== carB, Carbamoyl phosphate synthase large chain, Klebsiella pneumoniae [A6T4I0] ==

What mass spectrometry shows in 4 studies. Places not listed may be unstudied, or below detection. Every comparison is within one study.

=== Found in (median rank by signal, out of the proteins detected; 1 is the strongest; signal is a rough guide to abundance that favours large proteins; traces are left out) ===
- cultured cells	no. 200 of 1900 (4 studies, 89 to 500)

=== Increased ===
- resistant vs sensitive strain, both grown with 5.8 µmol/L PaDBS1R1 — PaDBS1R1-resistant Klebsiella pneumoniae grown in LB medium vs PaDBS1R1-sensitive Klebsiella pneumoniae grown in LB medium — 3.6x (n=3)

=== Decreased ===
- PaDBS1R1 (5.8 µmol/L) vs untreated, in sensitive strain — PaDBS1R1-sensitive Klebsiella pneumoniae grown in LB medium — 2.7x (n=3)